**EIF3K (Eukaryotic translation initiation factor 3 subunit K), Homo sapiens [Q9UBQ5] (entries 1 to 243 of 973)**

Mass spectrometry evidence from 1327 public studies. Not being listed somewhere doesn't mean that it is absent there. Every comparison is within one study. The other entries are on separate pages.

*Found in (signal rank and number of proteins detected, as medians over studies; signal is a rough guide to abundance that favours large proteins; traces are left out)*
HEK293 Flp-In cells; rank 300 of 8400 (1 study)
143B cells; rank 230 of 4500 (1 study)
lymphoma cell lines; rank 380 of 9100 (1 study)
QBI-293 cells; rank 340 of 7000 (1 study)
SK-MEL-2 cells; rank 380 of 6600 (1 study)
brain endothelial cells; rank 440 of 8500 (1 study)
MFM223 and MDA-MB-231 cells; rank 410 of 6900 (1 study)
KM12C cells; rank 430 of 6800 (1 study)
LPS141 cells; rank 430 of 6600 (1 study)
lung endothelial cells; rank 500 of 8500 (1 study)
kidney endothelial cells; rank 500 of 8500 (1 study)
Panc-1 cells; rank 410 of 5600 (8 studies, middle half 370 to 510)
liver endothelial cells; rank 510 of 8400 (1 study)
blood outgrowth endothelial cells; rank 520 of 8300 (1 study)
Flp-In 293 cells; rank 500 of 7700 (1 study)
NIH:OVCAR-3 cells; rank 410 of 4900 (1 study)
cardiac endothelial cells; rank 540 of 8400 (1 study)
TIG-3 cells; rank 500 of 6700 (1 study)
H1299 cells; rank 540 of 7300 (3 studies, 320 to 1200)
HD-MB03 cells; rank 420 of 4300 (2 studies, 290 to 550)
A549-ACE2 cells (Homo sapiens with Severe acute respiratory syndrome-related coronavirus); rank 490 of 5700 (1 study)
HCT-15 cells; rank 500 of 5900 (2 studies, 300 to 690)
OVCAR-3 cells; rank 560 of 7300 (3 studies, 440 to 2700)
iPSC-derived cardiomyocyte differentiation culture; rank 440 of 4400 (1 study)
LUHMES cells; rank 460 of 4700 (2 studies, 340 to 590)
KM12SM cells; rank 560 of 6700 (1 study)
H441 cells; rank 610 of 7700 (2 studies, 490 to 730)
A2780 cells; rank 600 of 7300 (3 studies, 490 to 800)
Flp-In T-REx 293 cells; rank 640 of 8300 (1 study)
neural stem cells; rank 660 of 8400 (2 studies, 430 to 890)
OVSAHO cells; rank 520 of 5000 (1 study)
A549-ACE2 cells; rank 550 of 5700 (3 studies, 440 to 1600)
BEAS-2B cells; rank 530 of 5100 (2 studies, 400 to 670)
MV4-11 cells; rank 610 of 6700 (5 studies, 270 to 770)
A375R cells; rank 560 of 5600 (1 study)
EA.hy926 cells; rank 670 of 7900 (2 studies, 480 to 850)
iPSC-derived midbrain progenitor cells; rank 620 of 6700 (1 study)
A549-ACE2 cells (Homo sapiens with Severe acute respiratory syndrome coronavirus 2); rank 580 of 5700 (3 studies, 460 to 1600)
Merkel cell carcinoma xenograft tumor (Homo sapiens with Mus musculus); rank 810 of 11000 (1 study)
PLB-985 cells; rank 630 of 5900 (1 study)
NCI-H2030 cells; rank 610 of 5600 (2 studies, 470 to 760)
T-REx-293 cells; rank 690 of 7100 (2 studies, 560 to 810)
MOLM-13 cells; rank 580 of 4800 (4 studies, 240 to 920)
vertebra; rank 630 of 5700 (1 study)
ES-2 cells; rank 580 of 4800 (1 study)
HMEC-1 cells; rank 490 of 3300 (1 study)
SD-1 cells; rank 640 of 5700 (1 study)
JHOC-5 cells; rank 710 of 6900 (2 studies, 680 to 740)
DU145 cells; rank 680 of 6200 (2 studies, 420 to 940)
SCaBER cells; rank 640 of 5400 (1 study)
HCC1937 cells; rank 570 of 4100 (1 study)
SW1990 cells; rank 750 of 7000 (1 study)
lung adenocarcinoma cells; rank 770 of 7100 (2 studies, 640 to 890)
SK-N-BE(2) cells; rank 740 of 6600 (2 studies, 310 to 1200)
SKM-1 cells; rank 710 of 6000 (1 study)
HT-29 cells; rank 800 of 7500 (5 studies, 670 to 3700)
EOL-1 cells; rank 700 of 5900 (1 study)
hTERT RPE-1 cells; rank 780 of 7100 (3 studies, 530 to 1800)
LN-229 cells; rank 490 of 2900 (1 study)
1321N1 cells; rank 960 of 11000 (1 study)
iPSC-derived neural stem cells (Homo sapiens with Dengue virus); rank 360 of 1500 (1 study)
LS174T cells; rank 660 of 4700 (2 studies, 580 to 740)
endothelial colony forming cells; rank 880 of 8300 (1 study)
pancreatic cancer cell lines; rank 570 of 3500 (1 study)
PL-21 cells; rank 730 of 5700 (1 study)
cholangiocytes; rank 840 of 7500 (1 study)
EGI-1 cells; rank 740 of 5800 (1 study)
skin organoid epidermis; rank 820 of 7100 (1 study)
HMy2.C1R cells; rank 850 of 7700 (1 study)
SUP-T1 cells; rank 510 of 2700 (2 studies, 380 to 630)
aortic endothelial cells; rank 770 of 6100 (2 studies, 470 to 1100)
HEK293 cells; rank 720 of 5400 (53 studies, middle half 620 to 910)
jejunal enteroids; rank 810 of 6700 (1 study)
HEL cells; rank 730 of 5500 (1 study)
SK-N-BE(2)-C cells; rank 680 of 4700 (1 study)
colorectal adenoma; rank 720 of 5200 (2 studies, 640 to 790)
macrophages; rank 600 of 3600 (2 studies, 300 to 890)
B-ALL cells; rank 420 of 1800 (1 study)
OVCAR-8 cells; rank 770 of 6000 (3 studies, 680 to 1600)
pelvis; rank 730 of 5400 (1 study)
cultured cancer cells; rank 910 of 8300 (1 study)
HT-1080 cells; rank 710 of 5000 (5 studies, 420 to 1200)
OPM-2 cells; rank 900 of 8100 (1 study)
KG-1a cells; rank 780 of 6000 (1 study)
ML-2 cells; rank 770 of 5800 (1 study)
MM6 cells; rank 780 of 5900 (1 study)
K562 cells; rank 790 of 5900 (23 studies, middle half 560 to 1200)
iPSC-derived neural stem cells; rank 400 of 1500 (1 study)
SK-MEL-147 cells; rank 920 of 8000 (1 study)
293T cells (Homo sapiens with Severe acute respiratory syndrome coronavirus 2); rank 900 of 7600 (1 study)
AC16 cells; rank 840 of 6500 (2 studies, 600 to 1100)
OCI-AML2 cells; rank 820 of 6100 (1 study)
teratoma; rank 610 of 3400 (1 study)
lentoid bodies; rank 980 of 8700 (1 study)
Ramos cells; rank 700 of 4500 (5 studies, 420 to 1100)
A549 cells; rank 840 of 6200 (29 studies, middle half 680 to 1200)
SaOS-2 cells; rank 780 of 5400 (2 studies, 620 to 940)
HAP1 cells; rank 900 of 7000 (12 studies, middle half 540 to 1400)
hematopoietic stem cells; rank 630 of 3500 (1 study)
pancreatic cancer cells; rank 900 of 7000 (2 studies, 630 to 1200)
CD8+ CAR-T cells; rank 860 of 6400 (1 study)
PSN1 cells; rank 1000 of 8900 (1 study)
RS4;11 cells; rank 830 of 5800 (1 study)
CHP-212 cells; rank 480 of 1900 (1 study)
A375 cells; rank 830 of 5800 (15 studies, middle half 710 to 890)
UT-7 cells; rank 840 of 5900 (1 study)
LS180 cells; rank 1100 of 11000 (1 study)
KG-1 cells; rank 860 of 6000 (1 study)
U251 cells; rank 810 of 5400 (3 studies, 710 to 1300)
P12-ICHIKAWA cells; rank 640 of 3300 (1 study)
SU-DIPGXIII cells; rank 570 of 2600 (1 study)
rectal cancer; rank 700 of 4000 (1 study)
OCI-AML5 cells; rank 860 of 5900 (1 study)
BLM cells; rank 980 of 7700 (1 study)
LP-1 cells; rank 1000 of 8100 (1 study)
IMR-90 cells; rank 980 of 7500 (1 study)
CCRF-CEM cells; rank 680 of 3600 (1 study)
IGROV1 cells; rank 820 of 5200 (1 study)
SIG-M5 cells; rank 870 of 5800 (1 study)
RKO cells; rank 850 of 5600 (8 studies, middle half 810 to 1800)
OCI-AML3 cells; rank 810 of 5100 (2 studies, 680 to 940)
CaOV3 cells; rank 810 of 5000 (1 study)
patient-derived tumoroids; rank 940 of 6600 (1 study)
pluripotent stem cells; rank 870 of 5600 (1 study)
SQ20B cells; rank 660 of 3200 (1 study)
SW620 cells; rank 820 of 5000 (6 studies, 460 to 1600)
PEER cells; rank 670 of 3400 (1 study)
ALL-SIL cells; rank 660 of 3300 (1 study)
Mono-Mac-6 cells; rank 900 of 6000 (1 study)
293T cells; rank 860 of 5400 (2 studies)
HPB-ALL cells; rank 670 of 3200 (1 study)
HEL92.1.7 cells; rank 900 of 5800 (1 study)
HK-2 cells; rank 800 of 4600 (2 studies, 780 to 830)
colon goblet cells; rank 970 of 6800 (1 study)
AGS cells; rank 860 of 5300 (3 studies, 700 to 1100)
telencephalic organoids; rank 920 of 5900 (1 study)
A431/CCKBR cells; rank 710 of 3500 (1 study)
SW480 cells; rank 970 of 6500 (9 studies, middle half 590 to 1200)
umbilical vein endothelial cells; rank 880 of 5400 (5 studies, 700 to 1500)
HL-60 cells; rank 740 of 3800 (5 studies, 260 to 1100)
PL45 cells; rank 600 of 2500 (1 study)
OMM2.5 cells; rank 700 of 3400 (1 study)
SNU-387 cells; rank 960 of 6300 (2 studies, 920 to 1000)
RD cells; rank 1100 of 7700 (2 studies, 620 to 1500)
HUVEC-CS cells; rank 940 of 5900 (1 study)
MOLT-16 cells; rank 700 of 3400 (1 study)
Huh1 cells; rank 930 of 5900 (2 studies, 700 to 1200)
MUTZ-3 cells; rank 790 of 4200 (1 study)
NT2 cells; rank 950 of 6100 (2 studies, 860 to 1000)
THP-1 cells (Homo sapiens with Semliki Forest virus); rank 860 of 4900 (1 study)
MEG-01 cells; rank 1000 of 7300 (2 studies, 620 to 1500)
adipose-derived stem cells; rank 680 of 3100 (1 study)
KURAMOCHI cells; rank 880 of 5100 (1 study)
placenta barrier model; rank 1000 of 7000 (1 study)
JSQ-3 cells; rank 710 of 3300 (1 study)
U1 cells (Homo sapiens with Human immunodeficiency virus 1); rank 1000 of 6400 (1 study)
HFF-1 cells; rank 850 of 4700 (4 studies, 580 to 1400)
THP-1 cells; rank 850 of 4600 (18 studies, middle half 670 to 1400)
SeAx cells; rank 730 of 3500 (1 study)
liver sinusoidal endothelial cells; rank 1000 of 6800 (1 study)
HEK293T cells; rank 890 of 5100 (48 studies, middle half 670 to 1300)
A431 cells; rank 990 of 6200 (4 studies, 740 to 1100)
colon cancer cells; rank 980 of 6100 (1 study)
SW1463 cells; rank 1200 of 8600 (1 study)
Ewing sarcoma xenograft tumors (Homo sapiens with Mus musculus); rank 940 of 5600 (1 study)
HepG2 cells; rank 960 of 5800 (21 studies, middle half 850 to 1300)
dental pulp stem cells; rank 830 of 4400 (1 study)
memory T cells; rank 940 of 5500 (1 study)
RPMI-8226 cells; rank 880 of 4900 (3 studies, 600 to 1600)
BT12 cells; rank 610 of 2400 (1 study)
Jurkat cells; rank 970 of 5900 (18 studies, middle half 800 to 1200)
A549 cells (Homo sapiens with Influenza B virus); rank 920 of 5300 (1 study)
JeKo-1 cells; rank 940 of 5500 (1 study)
IMR-32 cells; rank 710 of 3200 (1 study)
NT2-D1 cells; rank 890 of 4800 (1 study)
N/TERT keratinocytes; rank 880 of 4700 (1 study)
KBM-7 cells; rank 1100 of 7500 (1 study)
NCI-H1650 cells; rank 740 of 3300 (1 study)
MelJuSo cells; rank 910 of 5000 (2 studies, 830 to 1000)
gastric cancer cell lines; rank 1100 of 7500 (1 study)
Huh-7 Lunet cells; rank 670 of 2700 (1 study)
stem cell-derived cerebral organoids; rank 970 of 5600 (1 study)
ChiPS4 cells; rank 810 of 3900 (1 study)
MIA PaCa-2 cells; rank 930 of 5100 (13 studies, middle half 770 to 1100)
HBEC3-KT cells; rank 880 of 4600 (1 study)
pancreatic stellate cells; rank 850 of 4200 (1 study)
LOUCY cells; rank 790 of 3600 (1 study)
Huh7 cells; rank 1100 of 6900 (13 studies, middle half 830 to 1400)
iPSC-derived myoblasts; rank 990 of 5700 (1 study)
stratum corneum; rank 780 of 3500 (1 study)
LX-2 cells; rank 1100 of 7300 (2 studies, 680 to 1500)
ACHN cells; rank 760 of 3400 (1 study)
HCT116 cells; rank 940 of 5100 (34 studies, middle half 720 to 1200)
iPSC-derived neural stem cells (Homo sapiens with Zika virus); rank 510 of 1500 (1 study)
DLD-1 cells; rank 860 of 4200 (8 studies, middle half 750 to 970)
UM-UC-3 cells; rank 850 of 4100 (2 studies, 770 to 930)
KARPAS-45 cells; rank 760 of 3400 (1 study)
WM239A cells; rank 1100 of 7200 (1 study)
Calu-3 cells; rank 1100 of 7400 (2 studies, 890 to 1400)
A1847 cells; rank 880 of 4400 (1 study)
tumor pericytes; rank 1000 of 5600 (1 study)
bone marrow leukemic blasts; rank 620 of 2200 (1 study)
intrahepatic cholangiocarcinoma cell lines; rank 690 of 2700 (1 study)
differentiated neural progenitor cells; rank 1000 of 5900 (1 study)
HUVEC; rank 1100 of 6300 (6 studies, 500 to 2700)
organotypic epidermis; rank 1100 of 6700 (1 study)
transplanted colon organoids; rank 930 of 4700 (1 study)
germinal vesicle oocytes; rank 1100 of 6000 (1 study)
BxPC-3 cells; rank 790 of 3300 (3 studies, 790 to 880)
low-density neutrophils; rank 780 of 3200 (1 study)
kidney organoids; rank 850 of 3800 (2 studies, 760 to 950)
C1R cells; rank 650 of 2200 (1 study)
keratinocytes; rank 880 of 4100 (6 studies, 480 to 1400)
SET-2 cells; rank 1100 of 5900 (1 study)
PC-3 cells; rank 1100 of 5800 (10 studies, middle half 950 to 1500)
bone marrow reticulocytes; rank 580 of 1700 (1 study)
induced pluripotent stem cells; rank 1200 of 7000 (20 studies, middle half 750 to 1400)
HSB-2 cells; rank 800 of 3300 (1 study)
A549 cells (Homo sapiens with Influenza A virus); rank 1200 of 7100 (4 studies, 590 to 3000)
SH-SY5Y cells; rank 1200 of 7500 (13 studies, middle half 970 to 1400)
RPE1 cells; rank 770 of 3000 (5 studies, 680 to 2000)
BJ-5ta cells; rank 1100 of 6400 (1 study)
OV81.2 cells; rank 1200 of 7200 (1 study)
melanoma; rank 1200 of 7300 (3 studies, 250 to 3400)
CD4+ CAR-T cells; rank 1000 of 5100 (1 study)
HEK293A cells; rank 940 of 4400 (1 study)
tonsil; rank 1000 of 5000 (1 study)
bronchial epithelial cells (Homo sapiens with Severe acute respiratory syndrome coronavirus 2); rank 1000 of 5400 (1 study)
MM.1S cells; rank 1100 of 5600 (8 studies, middle half 800 to 1400)
EBC-1 cells; rank 1000 of 5000 (2 studies, 600 to 1400)
fibroblasts; rank 1100 of 5700 (6 studies, 770 to 2500)
T-ALL cells; rank 1200 of 7500 (1 study)
Huh7 xenograft tumor (Homo sapiens with Mus musculus); rank 950 of 4400 (1 study)
activated CD4+ T cells; rank 850 of 3400 (1 study)
head and neck squamous cell carcinoma tumor; rank 1400 of 9200 (1 study)
Kasumi-1 cells; rank 1000 of 5000 (2 studies, 780 to 1300)
RCC4 cells; rank 1200 of 6300 (1 study)
H9 embryonic stem cells; rank 980 of 4600 (1 study)
bronchial epithelial cells (Homo sapiens with Severe acute respiratory syndrome-related coronavirus); rank 1100 of 5400 (1 study)
Caki-2 cells; rank 670 of 2100 (2 studies, 600 to 730)
jejunal mucosa; rank 1200 of 6400 (1 study)
Calu-3 cells (Homo sapiens with Severe acute respiratory syndrome coronavirus 2); rank 1300 of 7400 (4 studies, 710 to 2000)
cardiac organoids; rank 1100 of 5200 (2 studies, 1000 to 1100)